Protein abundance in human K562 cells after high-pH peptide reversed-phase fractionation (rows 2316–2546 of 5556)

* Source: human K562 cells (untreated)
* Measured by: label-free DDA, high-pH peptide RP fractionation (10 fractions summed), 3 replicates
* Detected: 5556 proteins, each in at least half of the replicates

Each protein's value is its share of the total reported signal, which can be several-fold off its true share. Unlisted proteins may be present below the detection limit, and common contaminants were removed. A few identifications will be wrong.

gene	protein_name	share (ppm)
PI4KA	Phosphatidylinositol 4-kinase alpha	56
CNOT10	CCR4-NOT transcription complex subunit 10	56
UFM1	Ubiquitin-fold modifier 1	55
NIT2	Omega-amidase NIT2	55
RNGTT	mRNA-capping enzyme	55
NDUFAF2	NADH dehydrogenase [ubiquinone] 1 alpha subcomplex assembly factor 2	55
RIOK1	Serine/threonine-protein kinase RIO1	55
CUL4A	Cullin-4A	55
ABHD14B	Putative protein-lysine deacylase ABHD14B	55
SENP3	Sentrin-specific protease 3	55
ABCB7	Iron-sulfur clusters transporter ABCB7, mitochondrial	55
TRAFD1	TRAF-type zinc finger domain-containing protein 1	55
LMAN1	Protein ERGIC-53	55
SLMAP	Sarcolemmal membrane-associated protein	55
ABI1	Abl interactor 1	55
PBRM1	Protein polybromo-1	55
TRMT1	tRNA (guanine(26)-N(2))-dimethyltransferase	55
EHMT1	Histone-lysine N-methyltransferase EHMT1	55
PRKAA1	5'-AMP-activated protein kinase catalytic subunit alpha-1	55
TIA1	Cytotoxic granule associated RNA binding protein TIA1	55
LSM6	U6 snRNA-associated Sm-like protein LSm6	55
CHCHD2	Coiled-coil-helix-coiled-coil-helix domain-containing protein 2	55
CCS	Copper chaperone for superoxide dismutase	55
EEA1	Early endosome antigen 1	55
SCAF1	Splicing factor, arginine/serine-rich 19	55
UBE2G2	Ubiquitin-conjugating enzyme E2 G2	55
PIBF1	Progesterone-induced-blocking factor 1	55
PPM1B	Protein phosphatase 1B	55
RAB6A	Ras-related protein Rab-6A	55
ATOX1	Copper transport protein ATOX1	55
RRBP1	Ribosome-binding protein 1	54
JUP	Junction plakoglobin	54
PARG	Poly(ADP-ribose) glycohydrolase	54
CDKN2AIP	CDKN2A-interacting protein	54
GAK	Cyclin-G-associated kinase	54
TRIP10	Cdc42-interacting protein 4	54
PTBP3	Polypyrimidine tract-binding protein 3	54
MRPL27	Large ribosomal subunit protein bL27m	54
MRPL41	Large ribosomal subunit protein mL41	54
KHDC4	KH homology domain-containing protein 4	54
ZC3H7A	Zinc finger CCCH domain-containing protein 7A	54
MMS19	MMS19 nucleotide excision repair protein homolog	54
MACROD1	ADP-ribose glycohydrolase MACROD1	54
PAPOLA	Poly(A) polymerase alpha	54
TNPO2	Transportin-2	54
BABAM2	BRISC and BRCA1-A complex member 2	54
HPF1	Histone PARylation factor 1	54
CPPED1	Serine/threonine-protein phosphatase CPPED1	54
METTL18	Histidine protein methyltransferase 1 homolog	54
DNAJB6	DnaJ homolog subfamily B member 6	54
NUP37	Nucleoporin Nup37	54
MRPL9	Large ribosomal subunit protein bL9m	54
CERT1	Ceramide transfer protein	53
SEPTIN6	Septin-6	53
MED23	Mediator of RNA polymerase II transcription subunit 23	53
FASTKD1	FAST kinase domain-containing protein 1, mitochondrial	53
CHUK	Inhibitor of nuclear factor kappa-B kinase subunit alpha	53
RABIF	Guanine nucleotide exchange factor MSS4	53
CMAS	N-acylneuraminate cytidylyltransferase	53
TAF6	Transcription initiation factor TFIID subunit 6	53
NIBAN2	Protein Niban 2	53
PFKM	ATP-dependent 6-phosphofructokinase, muscle type	53
CBFB	Core-binding factor subunit beta	53
MTFR2	Mitochondrial fission regulator 2	53
AP2S1	AP-2 complex subunit sigma	53
P0DOX5	Immunoglobulin gamma-1 heavy chain	53
DNPEP	Aspartyl aminopeptidase	53
SMC6	Structural maintenance of chromosomes protein 6	53
CIP2A	Protein CIP2A	53
PCF11	Pre-mRNA cleavage complex 2 protein Pcf11	53
MAD1L1	Mitotic spindle assembly checkpoint protein MAD1	53
FAM3C	Protein FAM3C	53
WDR82	WD repeat-containing protein 82	53
MRPL48	Large ribosomal subunit protein mL48	53
GTPBP10	GTP-binding protein 10	53
HIGD1A	HIG1 domain family member 1A, mitochondrial	52
TASOR	Protein TASOR	52
SPTLC2	Serine palmitoyltransferase 2	52
TIMM8B	Mitochondrial import inner membrane translocase subunit Tim8 B	52
ITCH	E3 ubiquitin-protein ligase Itchy homolog	52
GPALPP1	GPALPP motifs-containing protein 1	52
INTS9	Integrator complex subunit 9	52
EXOC7	Exocyst complex component 7	52
RIOX2	Ribosomal oxygenase 2	52
KANSL1	KAT8 regulatory NSL complex subunit 1	52
MON2	Protein MON2 homolog	52
UBE2G1	Ubiquitin-conjugating enzyme E2 G1	52
CHID1	Chitinase domain-containing protein 1	52
GOLGB1	Golgin subfamily B member 1	52
RER1	Protein RER1	52
ZNF318	Zinc finger protein 318	52
NDUFA13	NADH dehydrogenase [ubiquinone] 1 alpha subcomplex subunit 13	52
COA3	Cytochrome c oxidase assembly factor 3 homolog, mitochondrial	52
RPP30	Ribonuclease P protein subunit p30	52
WRN	Bifunctional 3'-5' exonuclease/ATP-dependent helicase WRN	52
CWC15	Spliceosome-associated protein CWC15 homolog	52
CRLF3	Cytokine receptor-like factor 3	52
EFL1	Elongation factor-like GTPase 1	52
SSU72	RNA polymerase II subunit A C-terminal domain phosphatase SSU72	52
ROMO1	Reactive oxygen species modulator 1	52
SKA3	Spindle and kinetochore-associated protein 3	51
GLG1	Golgi apparatus protein 1	51
AGFG1	Arf-GAP domain and FG repeat-containing protein 1	51
APOBEC3C	DNA dC->dU-editing enzyme APOBEC-3C	51
CYB5R1	NADH-cytochrome b5 reductase 1	51
ZC3H13	Zinc finger CCCH domain-containing protein 13	51
UBE2T	Ubiquitin-conjugating enzyme E2 T	51
PPIP5K2	Inositol hexakisphosphate and diphosphoinositol-pentakisphosphate kinase 2	51
PDCD2L	Programmed cell death protein 2-like	51
TMEM263	Transmembrane protein 263	51
ACOX1	Peroxisomal acyl-coenzyme A oxidase 1	51
ANKFY1	Rabankyrin-5	51
CTPS2	CTP synthase 2	51
CBFA2T3	Protein CBFA2T3	51
GALK1	Galactokinase	51
MAP1LC3B2	Microtubule-associated protein 1 light chain 3 beta 2	51
SMAP	Small acidic protein	51
FKBP8	Peptidyl-prolyl cis-trans isomerase FKBP8	51
NFE2	Transcription factor NF-E2 45 kDa subunit	51
RCN2	Reticulocalbin-2	51
POLDIP2	Polymerase delta-interacting protein 2	51
LSM4	U6 snRNA-associated Sm-like protein LSm4	51
NOMO2	BOS complex subunit NOMO2	51
TMEM87A	Transmembrane protein 87A	51
NEMF	Ribosome quality control complex subunit NEMF	51
PPIL1	Peptidyl-prolyl cis-trans isomerase-like 1	51
TPMT	Thiopurine S-methyltransferase	51
NFKB1	Nuclear factor NF-kappa-B p105 subunit	51
POLR1D	DNA-directed RNA polymerases I and III subunit RPAC2	51
VPS11	Vacuolar protein sorting-associated protein 11 homolog	51
CCNL2	Cyclin-L2	51
COG4	Conserved oligomeric Golgi complex subunit 4	51
JMJD6	Bifunctional arginine demethylase and lysyl-hydroxylase JMJD6	50
TBCB	Tubulin-folding cofactor B	50
GLMN	Glomulin	50
HDAC3	Histone deacetylase 3	50
PTPN12	Tyrosine-protein phosphatase non-receptor type 12	50
DNAJC6	Auxilin	50
AAR2	Protein AAR2 homolog	50
RABL6	Rab-like protein 6	50
ERCC6L	DNA excision repair protein ERCC-6-like	50
CD47	Leukocyte surface antigen CD47	50
DHRS11	Dehydrogenase/reductase SDR family member 11	50
NAXE	NAD(P)H-hydrate epimerase	50
MRPS35	Small ribosomal subunit protein mS35	50
DPH5	Diphthine methyl ester synthase	50
GGH	Gamma-glutamyl hydrolase	50
FXR2	RNA-binding protein FXR2	50
IQSEC1	IQ motif and SEC7 domain-containing protein 1	50
MRPL40	Large ribosomal subunit protein mL40	50
NRBP1	Nuclear receptor-binding protein	50
RAB21	Ras-related protein Rab-21	50
QNG1	Queuosine 5'-phosphate N-glycosylase/hydrolase	50
METTL1	tRNA (guanine-N(7)-)-methyltransferase	50
MRPL49	Large ribosomal subunit protein mL49	50
COA7	Cytochrome c oxidase assembly factor 7	50
UBAP2	Ubiquitin-associated protein 2	50
SETD3	Actin-histidine N-methyltransferase	50
BRK1	Protein BRICK1	50
CPD	Carboxypeptidase D	50
COX7A2	Cytochrome c oxidase subunit 7A2, mitochondrial	50
GATD1	Glutamine amidotransferase-like class 1 domain-containing protein 1	49
ZNF622	Cytoplasmic 60S subunit biogenesis factor ZNF622	49
EXOC1	Exocyst complex component 1	49
DCUN1D5	DCN1-like protein 5	49
XRCC1	DNA repair protein XRCC1	49
SLC25A22	Mitochondrial glutamate carrier 1	49
NSA2	Ribosome biogenesis protein NSA2 homolog	49
DDX20	Probable ATP-dependent RNA helicase DDX20	49
GCC2	GRIP and coiled-coil domain-containing protein 2	49
WDR4	tRNA (guanine-N(7)-)-methyltransferase non-catalytic subunit WDR4	49
ASAH1	Acid ceramidase	49
MIEN1	Migration and invasion enhancer 1	49
CENPV	Centromere protein V	49
KIFC1	Kinesin-like protein KIFC1	49
ALDH4A1	Delta-1-pyrroline-5-carboxylate dehydrogenase, mitochondrial	49
MIPEP	Mitochondrial intermediate peptidase	49
CELF2	CUGBP Elav-like family member 2	49
HEXB	Beta-hexosaminidase subunit beta	49
RABGGTB	Geranylgeranyl transferase type-2 subunit beta	49
CDK9	Cyclin-dependent kinase 9	49
GTF2E2	Transcription initiation factor IIE subunit beta	49
ARID2	AT-rich interactive domain-containing protein 2	49
SRA1	Steroid receptor RNA activator 1	49
MRPL44	Large ribosomal subunit protein mL44	49
ATP6V1G1	V-type proton ATPase subunit G 1	49
DTWD1	tRNA-uridine aminocarboxypropyltransferase 1	49
ENO2	Gamma-enolase	49
TRAPPC3	Trafficking protein particle complex subunit 3	49
DUSP23	Dual specificity protein phosphatase 23	49
MAP3K4	Mitogen-activated protein kinase kinase kinase 4	49
POLE3	DNA polymerase epsilon subunit 3	49
SPR	Sepiapterin reductase	49
GNPAT	Dihydroxyacetone phosphate acyltransferase	48
RPS29	Small ribosomal subunit protein uS14	48
PEX14	Peroxisomal membrane protein PEX14	48
MRPL13	Large ribosomal subunit protein uL13m	48
LSM14B	Protein LSM14 homolog B	48
SYNGR2	Synaptogyrin-2	48
USP16	Ubiquitin carboxyl-terminal hydrolase 16	48
FAF2	FAS-associated factor 2	48
ANAPC5	Anaphase-promoting complex subunit 5	48
SACM1L	Phosphatidylinositol-3-phosphatase SAC1	48
TBC1D23	TBC1 domain family member 23	48
KPNA3	Importin subunit alpha-4	48
SRFBP1	Serum response factor-binding protein 1	48
MRPL14	Large ribosomal subunit protein uL14m	48
TGS1	Trimethylguanosine synthase	48
TAOK3	Serine/threonine-protein kinase TAO3	48
CCDC12	Coiled-coil domain-containing protein 12	48
PPP1R9B	Neurabin-2	48
TOPBP1	DNA topoisomerase 2-binding protein 1	48
ZNF385A	Zinc finger protein 385A	47
INTS7	Integrator complex subunit 7	47
CHMP4B	Charged multivesicular body protein 4b	47
ATP5MK	ATP synthase F(0) complex subunit k, mitochondrial	47
H1-2	Histone H1.2	47
WAPL	Wings apart-like protein homolog	47
UQCRQ	Cytochrome b-c1 complex subunit 8	47
CHMP5	Charged multivesicular body protein 5	47
ZNG1C	Zinc-regulated GTPase metalloprotein activator 1C	47
LRWD1	Leucine-rich repeat and WD repeat-containing protein 1	47
MYO1D	Unconventional myosin-Id	47
MMTAG2	Multiple myeloma tumor-associated protein 2	47
PNPLA2	Patatin-like phospholipase domain-containing protein 2	47
ARPC4	Actin-related protein 2/3 complex subunit 4	47
SORT1	Sortilin	47
PIAS1	E3 SUMO-protein ligase PIAS1	47
SKA2	Spindle and kinetochore-associated protein 2	47
UBLCP1	Ubiquitin-like domain-containing CTD phosphatase 1	47
ACSL3	Fatty acid CoA ligase Acsl3	47